Bos taurus PPIE, Peptidyl-prolyl cis-trans isomerase E [A4FV72]

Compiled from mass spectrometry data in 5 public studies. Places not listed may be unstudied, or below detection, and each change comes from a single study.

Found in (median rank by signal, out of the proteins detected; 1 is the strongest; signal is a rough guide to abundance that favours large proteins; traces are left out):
* milk: #260 of 400 (1 study)
* myoblasts: #1600 of 4800 (1 study)
* blastocyst: #1400 of 2300 (1 study)
* testis: #2700 of 4400 (1 study)
* kidney: #3200 of 5200 (1 study)